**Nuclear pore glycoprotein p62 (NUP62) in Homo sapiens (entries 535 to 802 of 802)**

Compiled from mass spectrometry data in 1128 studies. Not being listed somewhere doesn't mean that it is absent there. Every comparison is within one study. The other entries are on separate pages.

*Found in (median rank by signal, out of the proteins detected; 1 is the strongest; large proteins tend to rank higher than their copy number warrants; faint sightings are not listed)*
fibroblasts (Homo sapiens with human cytomegalovirus)  rank 2700 of 6600 (1 study)
aortic valve  rank 2000 of 3800 (1 study)
colon mucosa  rank 2200 of 4200 (3 studies, 1900 to 2900)
valve interstitial cells  rank 2900 of 7600 (1 study)
OE19 cells  rank 1900 of 3200 (1 study)
pericytes  rank 2700 of 6500 (1 study)
liver metastasis  rank 2800 of 7000 (1 study)
mature monocyte-derived dendritic cells (Homo sapiens with human herpesvirus 2)  rank 2100 of 3800 (1 study)
ECRF24 cells  rank 1900 of 3300 (1 study)
2102Ep cells  rank 1900 of 3200 (1 study)
HFFF2 cells  rank 2800 of 6700 (1 study)
THP-1 cells (Homo sapiens with Mycobacterium marinum)  rank 1900 of 3100 (1 study)
teratoma  rank 2000 of 3400 (1 study)
monocytes  rank 1800 of 3000 (3 studies, 1500 to 2000)
colon submucosa/wall  rank 1900 of 3000 (1 study)
internal thoracic artery endothelial cells  rank 1900 of 3000 (1 study)
exocrine pancreas  rank 2600 of 5800 (2 studies, 1500 to 3700)
Caki-1 cells  rank 2000 of 3400 (1 study)
astrocytes  rank 2200 of 4000 (3 studies, 1400 to 2700)
KM12SM cells  rank 2800 of 6700 (1 study)
HPDE cells  rank 1700 of 2500 (1 study)
AsPC-1 cells  rank 2500 of 5300 (2 studies, 2400 to 2600)
hepatocyte-like cells  rank 2000 of 3300 (1 study)
tonsil  rank 2500 of 5000 (1 study)
esophagus  rank 2600 of 5800 (3 studies, 1400 to 3300)
PL45 cells  rank 1700 of 2500 (1 study)
B cells  rank 2400 of 4900 (2 studies, 1600 to 3300)
ventricular zone  rank 1800 of 2600 (1 study)
SGBS preadipocytes  rank 1800 of 2600 (1 study)
cerebellum  rank 2000 of 3300 (1 study)
Ishikawa cells  rank 2600 of 5400 (2 studies, 1900 to 3200)
skin  rank 2200 of 3700 (5 studies, 1300 to 2900)
AML blasts  rank 2700 of 5800 (2 studies, 1600 to 3800)
ACHN cells  rank 2100 of 3400 (1 study)
medulloblastoma tumor  rank 3200 of 8300 (1 study)
ileum  rank 2100 of 3500 (1 study)
trophectoderm-like cells  rank 3300 of 8600 (1 study)
fibroblasts (Homo sapiens with Human betaherpesvirus 5)  rank 3000 of 6900 (1 study)
adipose tissue mast cells  rank 2000 of 3000 (1 study)
LGG275 astrocytoma cells  rank 2600 of 5300 (1 study)
EGI-1 cells  rank 2800 of 5800 (1 study)
LS174T cells  rank 2500 of 4700 (2 studies, 1400 to 3600)
pheochromocytoma cells  rank 2200 of 3600 (1 study)
endometrium  rank 2300 of 4000 (1 study)
SCC13 cells  rank 2400 of 4400 (1 study)
hepatic progenitor cells  rank 2100 of 3400 (1 study)
SNU-423 cells  rank 3000 of 6600 (1 study)
subcutaneous adipose tissue  rank 2500 of 4800 (2 studies, 1600 to 3500)
pelvis  rank 2700 of 5400 (1 study)
Hep3B2.1-7 cells  rank 3000 of 6600 (1 study)
coronary artery smooth muscle cells  rank 2200 of 3600 (2 studies, 1900 to 2500)
SiHa cells (Homo sapiens with Human papillomavirus type 16)  rank 2300 of 3900 (1 study)
bone marrow plasma cells  rank 2600 of 4900 (2 studies, 1300 to 3900)
fibroblasts (Homo sapiens with Murine respirovirus)  rank 3200 of 7300 (1 study)
OE33 cells  rank 2500 of 4600 (2 studies, 1700 to 3400)
regulatory T cells  rank 2100 of 3100 (1 study)
NCI-H838 cells  rank 2100 of 3100 (1 study)
hepatocytes  rank 2700 of 5100 (3 studies, 2200 to 2800)
PSN1 cells  rank 3600 of 8900 (1 study)
myocardium  rank 2900 of 6000 (1 study)
foreskin fibroblasts  rank 2700 of 5100 (2 studies, 1900 to 3600)
articular chondrocytes  rank 3200 of 7200 (1 study)
fibroblasts  rank 3100 of 6800 (5 studies, 950 to 3400)
pancreatic neuroendocrine neoplasm  rank 3200 of 7000 (1 study)
OECM-1 cells  rank 3100 of 6700 (1 study)
lung adenocarcinoma cells  rank 3300 of 7100 (2 studies, 1300 to 5200)
CD3+ T cells  rank 2200 of 3100 (1 study)
NCI-H1568 cells  rank 3300 of 7200 (1 study)
adrenal gland  rank 3100 of 6300 (3 studies, 2400 to 3500)
intestinal organoid monolayers (Homo sapiens with microbial community)  rank 3100 of 6300 (1 study)
breast tumor  rank 2700 of 4600 (3 studies, 2000 to 2800)
IGROV1 cells  rank 2800 of 5200 (1 study)
colon  rank 2700 of 4600 (4 studies, 1500 to 2900)
carotid atherosclerotic plaque  rank 2600 of 4400 (1 study)
SK-HEP-1 cells  rank 2400 of 3600 (1 study)
SW1463 cells  rank 3700 of 8600 (1 study)
HLE-B3 cells  rank 2700 of 4600 (1 study)
urothelial cells  rank 3500 of 7500 (1 study)
renal proximal tubular epithelial cells (Homo sapiens with BK polyomavirus)  rank 3500 of 7500 (1 study)
gingival fibroblasts (Homo sapiens with Human alphaherpesvirus 1)  rank 2900 of 5200 (1 study)
pelvis bone marrow  rank 3000 of 5500 (1 study)
C-28/I2 cells  rank 2500 of 3800 (1 study)
intracellular in epithelial cells (Pseudomonas aeruginosa with Homo sapiens)  rank 2600 of 4200 (1 study)
urothelial cells (Homo sapiens with BK polyomavirus)  rank 3500 of 7500 (1 study)
patient-derived glioblastoma cells  rank 2600 of 4100 (1 study)
KURAMOCHI cells  rank 2900 of 5100 (1 study)
dermal lymphatic endothelial cells  rank 2800 of 4600 (1 study)
renal proximal tubular epithelial cells  rank 3600 of 7500 (1 study)
liver  rank 2900 of 4900 (12 studies, middle half 2000 to 3200)
ES-2 cells  rank 2900 of 4800 (1 study)
craniopharyngioma  rank 2500 of 3600 (1 study)
NIH:OVCAR-3 cells  rank 2900 of 4900 (1 study)
stratum corneum  rank 2500 of 3500 (1 study)
MRC-5 cells (Homo sapiens with Simian adenovirus Y25 with Severe acute respiratory syndrome coronavirus 2)  rank 3200 of 5900 (1 study)
heart left ventricle  rank 3500 of 6800 (2 studies)
right atrium  rank 3100 of 5200 (2 studies, 2600 to 3500)
iPSC-derived astrocytes  rank 3600 of 6900 (3 studies, 2200 to 4800)
pancreatic islets  rank 3200 of 5200 (2 studies, 2500 to 3800)
K029A cells  rank 3600 of 6600 (1 study)
giant cell tumor of bone cells  rank 3700 of 7000 (1 study)
exocrine pancreas parenchyma  rank 3400 of 5900 (1 study)
CaOV3 cells  rank 3200 of 5000 (1 study)
colon goblet cells  rank 3700 of 6800 (1 study)
CD8+ CAR-T cells  rank 3600 of 6400 (1 study)
OVSAHO cells  rank 3200 of 5000 (1 study)
left ventricle  rank 3500 of 6100 (2 studies, 3400 to 3600)
bone marrow mesenchymal stem cells  rank 3400 of 5500 (2 studies, 2500 to 4200)
kidney tubulointerstitium  rank 3800 of 6800 (1 study)
myotubes  rank 3200 of 4800 (1 study)
patient-derived tumoroids  rank 3800 of 6600 (1 study)
metastatic pancreatic ductal adenocarcinoma tumor  rank 3900 of 7000 (1 study)
KM12C cells  rank 3900 of 6800 (1 study)
white matter  rank 4000 of 6900 (1 study)
pleura  rank 3600 of 5500 (1 study)
prefrontal cortex  rank 4500 of 8500 (1 study)
aortic smooth muscle cells  rank 3600 of 5300 (1 study)
osteosarcoma cells  rank 4200 of 7100 (1 study)
interventricular septum  rank 3700 of 5400 (1 study)
liver spheroids  rank 3900 of 5900 (1 study)
kidney cortex  rank 4200 of 6200 (1 study)
tumor  rank 4300 of 6200 (1 study)
osteoblasts  rank 4700 of 7100 (1 study)
placenta barrier model  rank 4900 of 7200 (1 study)

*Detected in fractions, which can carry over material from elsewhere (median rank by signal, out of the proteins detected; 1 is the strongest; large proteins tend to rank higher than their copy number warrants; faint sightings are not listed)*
naive pluripotent stem cells, chromatin  rank 400 of 5600 (1 study)
RPE1 cells, chromatin  rank 460 of 4600 (1 study)
HEK293T cells, gel filtration complex fractions  rank 300 of 1500 (1 study)
HL-60 cells, nucleus  rank 300 of 1300 (1 study)
BEAS-2B cells, nucleus  rank 510 of 3600 (1 study)
SU-DHL-5 cells, chromatin  rank 540 of 3400 (1 study)
foreskin fibroblasts, nucleus  rank 660 of 4500 (1 study)
IMR-5 cells, plasma membrane  rank 670 of 4500 (1 study)
glioblastoma cells, mitochondria-associated membranes  rank 870 of 7500 (1 study)
U2OS cells, nucleus  rank 500 of 2300 (2 studies, 440 to 550)
HEK293F cells, nucleus  rank 740 of 5100 (1 study)
KBM-7 cells, chromatin  rank 600 of 3200 (1 study)
HCT116 cells, nucleus  rank 600 of 3100 (4 studies, 310 to 1000)
NB-EBC1 cells, plasma membrane  rank 790 of 5000 (1 study)
HEK293 cells, Sarkosyl-soluble fraction  rank 650 of 3300 (1 study)
HEK293 cells, chromatin  rank 760 of 4500 (1 study)
HEK293 cells, mitochondria  rank 890 of 5100 (4 studies, 830 to 1200)
NGP cells, plasma membrane  rank 930 of 5500 (1 study)
HEK293 cells, nucleoplasm  rank 820 of 3700 (2 studies, 640 to 1000)
HEK293 cells, polysome fractions 9-10  rank 740 of 2900 (1 study)
K562 cells, lysosomal insoluble fraction  rank 830 of 3600 (1 study)
HEK293 cells, polysome fractions 11-20  rank 670 of 2300 (1 study)
HEK293F cells, microsomes  rank 880 of 3500 (1 study)
SK-N-BE(2)-C cells, plasma membrane  rank 1100 of 4900 (1 study)
engineered vascular tissue, ECM-enriched extract (guanidine)  rank 1400 of 7800 (1 study)
fibroblasts, nucleus (Homo sapiens with Murine respirovirus)  rank 1300 of 6600 (1 study)
neuroblastoma xenograft, plasma membrane  rank 1000 of 4300 (1 study)
MDA-MB-231 cells, nucleus  rank 1100 of 4600 (1 study)
NLF cells, plasma membrane  rank 1100 of 4300 (1 study)
SK-N-AS cells, plasma membrane  rank 1100 of 4400 (1 study)
fibroblasts, nucleus  rank 1400 of 6600 (1 study)
iPSC-derived cardiac fibroblast matrix, decellularized extracellular matrix  rank 1400 of 5700 (1 study)
U2OS cells, chromatin  rank 1200 of 4400 (2 studies, 900 to 1600)
NBL-S cells, plasma membrane  rank 1300 of 4800 (1 study)
IMR-90 cells, soluble fraction  rank 1800 of 7100 (1 study)
K562 cells, NP-40-soluble fraction  rank 1600 of 5400 (1 study)

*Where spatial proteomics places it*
nucleus  U2OS cells, SGBS adipocytes, THP-1 cells

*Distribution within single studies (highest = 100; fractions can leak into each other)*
Kupffer cells 100, liver sinusoidal endothelial cells 27, hepatic stellate cells 23, hepatocytes 22
Caco-2 cells membranes 100, PNT2 cells membranes 44, SK-BR-3 cells membranes 18
stromal vascular fraction 100, white adipose tissue 95, adipocytes 44
HPAC cells 100, Panc 10.05 cells 96, SW1990 cells 56, MIA PaCa-2 cells 54, down to AsPC-1 cells 32
Hep3B cells 100, Huh7 cells 100, PH5CH cells 98, HuH-1 cells 96, down to PH5CM-LTb1 cells 43
fractions of HEK293T cells: REEP5-positive ER membrane vesicles 100, microsomes 42, whole 35

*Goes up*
gemcitabine (20 nM, 24 h) vs untreated [human A375 melanoma cells]: 1.7x (n=3)
BT-549 triple-negative breast cancer cells vs non-tumorigenic MCF-10A cells [human BT-549 breast cancer cells vs human MCF-10A breast epithelial cells]: 2x (n=9)
Barrett's esophagus vs normal esophagus [esophageal biopsies from humans]: 3.6x (n=5)
IFNα2a vs untreated, in USP18 knockout [human HAP1 cells]: 1.5x (n=3)
Httex1 72Q vs Httex1 16Q [urea-soluble insoluble fraction of human HEK293 cells transfected with huntingtin exon 1 constructs]: 2.6x (n=3)
Httex1 72Q-GFP vs GFP alone [urea-soluble insoluble fraction of human HEK293 cells transfected with huntingtin exon 1 constructs]: 2.2x (n=3)
serum-free substitute vs fetal bovine serum at seeding, 3 weeks culture [3D spheroids of primary human hepatocytes]: 1.6x (n=4)
HCMV infection (48 h) vs mock, in ZAP knockout cells [human HFF-1 foreskin fibroblasts]: 1.6x (n=4)
JC polyomavirus infection (day 21) vs mock infection [small extracellular vesicles from the supernatant of human iPSC-derived astrocytes]: 2.6x (n=4)
pro-fibrotic conditions (no bFGF, higher seeding density) vs control (bFGF) [decellularized extracellular matrix deposited by iPSC-derived cardiac fibroblasts]: 1.7x (n=3)
hepatocellular carcinoma tumor vs adjacent non-tumor tissue [liver tissue from patients with hepatocellular carcinoma]: 2.3x (n=124)
lymphocyte-rich hepatocellular carcinoma vs adjacent normal tissue [formalin-fixed paraffin-embedded liver tissue from patients with hepatocellular carcinoma]: 2.2x (n=13)
MDA-MB-231 triple-negative breast cancer cells vs non-tumorigenic MCF-10A cells [human MDA-MB-231 breast cancer cells vs human MCF-10A breast epithelial cells]: 1.6x (n=9)
5 uM brequinar (7 days) vs DMSO [human PaTu-8902 pancreatic cancer cells]: 1.4x (n=3)
2 days after wounding vs 1 day after wounding [full-thickness skin biopsies from leg wounds of healthy older adults]: 1.3x (n=14)
7 days after wounding vs 1 day after wounding [full-thickness skin biopsies from leg wounds of healthy older adults]: 1.3x (n=14)
oxaliplatin vs untreated, both with OGT knockdown [human SW620 colorectal cancer cells]: 2.7x (n=3)
temozolomide for 6 days vs untreated [human U251 glioblastoma cells under continuous temozolomide treatment]: 1.5x (n=5)
TNF plus Smac mimetic plus IDN-6556 (7 h) vs untreated [culture supernatant of human U937 cells]: quantified only in necroptosis 7h (n=4)
TBXT-inhibiting DARPin D4 vs control DARPin E3_5, both with IGFBP3 knockout [human UM-Chor1 chordoma cells expressing Cas9]: 1.7x (n=3)
reconditioning with whole blood vs decellularized [tissue-engineered human veins]: 1.5x (n=15)

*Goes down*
PeS-9 (4 µM, 48 h) vs DMSO vehicle [human 22Rv1 prostate cancer cells]: 2x (n=3)
22Rv1 prostate cancer cells vs benign RWPE-1 cells, both in MEM [human 22Rv1 prostate cancer cells vs human RWPE-1 benign prostate epithelial cells]: 1.6x (n=3)
actinomycin D + nutlin-3a vs untreated [human A549 lung carcinoma cells (lysate)]: 1.6x (n=3)
bone marrow (immature) reticulocytes vs circulating reticulocytes [human bone marrow reticulocytes vs human circulating reticulocytes isolated from peripheral blood]: quantified only in circulating reticulocytes (n=4)
RS-35d (20 µM, 24 h) vs DMSO vehicle [human BxPC-3 pancreatic ductal adenocarcinoma cells]: 2.6x (n=3)
day 43 vs day 0 of differentiation [human cerebral organoids derived from stem cells]: 1.3x (n=4)
day 70 vs day 0 of differentiation [human cerebral organoids derived from stem cells]: 1.8x (n=4)
day 120 vs day 0 of differentiation [human cerebral organoids derived from stem cells]: 1.9x (n=4)
cortical organoids (IDMA medium) vs undifferentiated iPSCs [10-week cortical organoids differentiated from human induced pluripotent stem cells vs human induced pluripotent stem cells (UCLiOO017-A-1 line)]: 2.3x (n=3)
cortical organoids (BrainPhys medium) vs undifferentiated iPSCs [10-week cortical organoids differentiated from human induced pluripotent stem cells vs human induced pluripotent stem cells (UCLiOO017-A-1 line)]: 6.3x (n=3)
conversion into adipocyte-like cells vs non-converted fibroblasts [normal human dermal fibroblasts cultured in vitro]: 2.3x (n=6)
HSV-1 infection 36 h vs 0 h [human gingival fibroblasts cultured in vitro]: 1.6x (n=3)
HSV-1 infection 72 h vs 0 h [human gingival fibroblasts cultured in vitro]: 1.5x (n=3)
MG132 vs DMSO in cysteine-free medium [human HEK293T cells]: 1.5x (n=4)
LYSET knockout vs wild type [lysosomes purified from human HEK293T cells]: 1.6x (n=3)
day 12 of HC3X differentiation vs day 0 undifferentiated [human induced pluripotent stem cells undergoing hepatogenic differentiation]: 1.7x (n=4)
day 20 of HC3X differentiation vs day 0 undifferentiated [human induced pluripotent stem cells undergoing hepatogenic differentiation]: 1.8x (n=4)
HNF4A DNA-binding domain deletion vs wild type, at day 16 [immature hepatocytes (day 16 of differentiation) derived from human embryonic stem cells]: 1.6x (n=4)
MVA infection (8 h) vs mock-infected [human HFFF-TERT telomerase-immortalised foreskin fibroblasts]: 2.7x (n=2)
MVA infection (12 h) vs mock-infected [human HFFF-TERT telomerase-immortalised foreskin fibroblasts]: 3.4x (n=2)
MVA infection (18 h) vs mock-infected [human HFFF-TERT telomerase-immortalised foreskin fibroblasts]: 3.3x (n=2)
ionizing radiation-induced senescence vs proliferating cells [human hTERT RPE-1 retinal pigment epithelial cells]: 1.8x (n=4)
induced hepatocytes vs iPSCs, both control [induced hepatocytes differentiated from human iPSCs in culture vs human induced pluripotent stem cells]: 1.7x (n=5)
Ngn2-induced neurons (18 days) vs hiPSCs [human hiPSC-derived Ngn2-induced neurons vs human hiPSCs]: 6x (n=2)
day 1 vs day 0 of neuronal differentiation [H9 human embryonic stem cells differentiating into induced neurons by NGN2 induction]: 1.4x (n=2)
day 2 vs day 0 of neuronal differentiation [H9 human embryonic stem cells differentiating into induced neurons by NGN2 induction]: 1.5x (n=2)
day 4 vs day 0 of neuronal differentiation [H9 human embryonic stem cells differentiating into induced neurons by NGN2 induction]: 1.5x (n=2)
day 6 vs day 0 of neuronal differentiation [H9 human embryonic stem cells differentiating into induced neurons by NGN2 induction]: 1.4x (n=2); this study has 3 more such comparisons
9 days of differentiation vs undifferentiated iPSCs [human iPSC-derived NGN2-induced glial-free excitatory neurons (igNeurons) differentiated from iPSCs]: 2.2x (n=3)
day 40 neurons vs undifferentiated iPSCs [human iPSC-derived NGN2-induced glial-free excitatory neurons (igNeurons) differentiated from iPSCs]: 3.4x (n=3)
day 60 vs day 5 of maturation, wild type [human iPSC-derived cardiomyocytes]: 1.8x (n=3)
day 60 vs day 5 of maturation, cTnC D65A mutant [human iPSC-derived cardiomyocytes]: 1.8x (n=3)
day 11 of differentiation vs day 0 iPSCs [human Ff-I01 iPSCs differentiated into hepatocyte-like cells in 2D culture]: 1.6x (n=3)
day 13 of differentiation vs day 0 iPSCs [human Ff-I01 iPSCs differentiated into hepatocyte-like cells in 2D culture]: 2x (n=3)
day 17 of differentiation vs day 0 iPSCs [human Ff-I01 iPSCs differentiated into hepatocyte-like cells in 2D culture]: 2.4x (n=2)
day 21 of differentiation vs day 0 iPSCs [human Ff-I01 iPSCs differentiated into hepatocyte-like cells in 2D culture]: 2.6x (n=3)
MYLIP knockdown vs non-targeting control [lysosomes isolated by Lyso-IP from human K562 CRISPRi cells (total lysosomal extract)]: 1.5x (n=3)
hepatocellular carcinoma vs intrahepatic cholangiocarcinoma on normal liver [fresh-frozen tumour tissue from patients with liver or bile duct cancers]: 1.7x (n=6)
3T3-L1A-derived extracellular vesicles (2 µg/ml, 48 h) vs untreated [human MCF-7 breast cancer cells]: 2.7x (n=9)
palbociclib (7 days) vs DMSO, in serum-containing medium [human MDA-MB-231 breast cancer cells]: 1.5x (n=2)
PRLX-93936 (500 nM, 6 h) vs DMSO [human PANC-1 pancreatic cancer cells]: 1.5x (n=2)
PRLX-93936 (500 nM, 10 h) vs DMSO [human PANC-1 pancreatic cancer cells]: 2x (n=3)
day 18 vs day 0 of neuronal induction, 2D culture [human ReNcell neural stem cells differentiated into neurons]: 1.4x (n=2)
aging vs control [human WI-38 fibroblast cells]: 1.7x

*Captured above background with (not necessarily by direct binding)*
ARNTL pull-down vs IgG, enzalutamide-resistant 42D cells [RIME pull-downs from human 42D enzalutamide-resistant prostate cancer cells]: 2.7x (n=4)
modified AMANZI A RNA pull-down vs sense control RNA pull-down [RNA pull-downs from nuclear extract of human cultured cells]: quantified only in AMANZI A modified (n=3)
PLK1-3HA pull-down vs control pull-down [anti-HA pull-downs from human cultured cells arrested in mitosis with nocodazole and treated with BI-2536]: 18x (n=6)
HA-miniTurboID-DPP9 S730A pull-down vs cells without bait, both with thapsigargin [streptavidin pull-downs of biotinylated proteins from human HEK293 DPP9 knockout Flp-In T-REx cells]: 10x (n=2)
GlcNAz labeling vs no GlcNAz [GlcNAz click-chemistry pull-downs from human HEK293T cells]: 65x (n=3)
BirA*-PHF21A pull-down vs BirA*-NLS [streptavidin pull-downs from human HEK293T cells transiently expressing BirA* fusion proteins]: 7.9x (n=3)
FLAG-Nup50 (aa 1-120) pull-down vs empty vector [anti-FLAG pull-downs from human HEK293T cells]: quantified only in FLAG-Nup50 1-120 (n=3)
GFP-TRIB2 pull-down vs GFP alone [anti-GFP pull-downs from human HEK293T cells transiently expressing GFP-fusion proteins]: quantified only in TRIB2 (n=3)
APEX2-SEC23A vs APEX2 alone, in TECPR2 mutant cells [human 293T cells expressing APEX2 alone or APEX2-tagged ER exit site components]: 4x (n=4)
TOMM22-FLAG pull-down vs empty vector pull-down [anti-FLAG pull-downs from mitochondria of human HEK293T cells]: 2.9x (n=4)
Kv1.3-TurboID fusion pull-down vs non-TurboID control pull-down [streptavidin pull-downs of biotinylated proteins from human Jurkat T cells]: quantified only in Kv1.3-TurboID (n=3)
ARNTL pull-down vs IgG, cells treated with enzalutamide for 48 h [RIME pull-downs from human LNCaP prostate cancer cells]: 2.2x (n=4)
IFNAR2-TurboID vs Lyn11-GFP-TurboID, no IFN-α2 [streptavidin pull-downs of biotinylated proteins from human MRC-5/hTERT lung fibroblasts expressing TurboID fusions]: quantified only in IFNAR2 0 min (n=3)
IFNAR2-TurboID vs Lyn11-GFP-TurboID, both with IFN-α2 for 60 min [streptavidin pull-downs of biotinylated proteins from human MRC-5/hTERT lung fibroblasts expressing TurboID fusions]: quantified only in IFNAR2 60 min (n=3)
CXXC1 pull-down vs IgG control [anti-IgG, anti-CXXC1 and anti-SETD1 immunoprecipitations from human multiple myeloma cells]: 23x (n=4)
BirA-KINDLIN3 vs wild type, both with biotin [streptavidin pull-downs from human NB4 promyelocytic leukemia cells differentiated with ATRA for 7 days]: 4.5x (n=3)
endocytosed biotinylated capture vs control capture, hypoxia [streptavidin pull-downs from patient-derived glioblastoma culture U3017MG]: quantified only in Endocytosed hypoxia (n=3)
MX2-TurboID fusion vs TurboID released from MX2 (T2A control), no interferon [streptavidin pull-downs of biotinylated proteins from human U87-MG cells expressing doxycycline-induced MX2 constructs with TurboID]: 6.3x (n=4)
MX2-TurboID fusion vs TurboID released from MX2 (T2A control), both infected with HSV-1 [streptavidin pull-downs of biotinylated proteins from human U87-MG cells expressing doxycycline-induced MX2 constructs with TurboID]: 6.5x (n=4)

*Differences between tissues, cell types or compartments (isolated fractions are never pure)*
primary adipocytes vs stromal vascular fraction [Homo sapiens]: 2.2x lower (n=7)
nucleus vs cytosol, resting cells [Homo sapiens CD4+ T cells]: 2.4x higher (n=3)
isolated cerebral vessels vs bulk cortical tissue [cortical brain tissue of healthy adult humans]: 3.7x higher (n=4)
nucleus vs cytoplasm in mock-infected cells [Homo sapiens cultured cells]: 27x higher (n=4)
embryonic stem cells vs foreskin fibroblasts [Homo sapiens]: 1.9x higher (n=3)
nuclear vs cytoplasmic fraction, mock-infected [Homo sapiens foreskin fibroblasts]: 14x higher (n=3)
nuclear fraction vs cytoplasmic fraction [Homo sapiens HEK293F cells]: 7.2x higher (n=4)
HUVECs vs iPSCs [Homo sapiens]: 2.1x lower (n=3)
hSYN1::dTomato+ neurons vs SOX2::EGFP+ progenitors at day 40 [Homo sapiens]: 1.3x lower (n=3)
PC3 vs 22RV1 cells, both vehicle controls in full medium [Homo sapiens]: 1.6x lower (n=2)
type II vs type I fibers, before training [Homo sapiens skeletal muscle]: 3.3x higher (n=12)
type II vs type I fibers, before training [Homo sapiens skeletal muscle]: 3.2x higher (n=12)

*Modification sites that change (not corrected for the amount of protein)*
S2 phosphorylation (P37198): vvDD-IL2 vaccinia virus infection vs mock [human PANC-1 pancreatic carcinoma cells]: 1.7x higher (n=4)
S418 phosphorylation (P37198): 8 days vs 0 min of differentiation [human pluripotent stem cells differentiating into cerebral organoids]: 1.4x lower (n=4)
S418 and/or T420 phosphorylation (P37198): vvDD-IL2 vaccinia virus infection vs mock [human PANC-1 pancreatic carcinoma cells]: 1.5x lower (n=4)
S516 phosphorylation (P37198): 30 min anti-IgM stimulation vs unstimulated, both with DMSO solvent [human BL-2 Burkitt lymphoma cells]: 1.4x higher (n=2)
Y422 phosphotyrosine (P37198): pirtobrutinib vs DMSO in BTK L528W cells [human TMD8 lymphoma cells expressing BTK]: 1.8x lower (n=3)
Y422 tyrosine phosphorylation (P37198): 3-IB-PP1 (120 min) vs DMSO [human TMD8 B-cell lymphoma cells expressing analog-sensitive CSK-T266G]: 1.6x lower (n=2)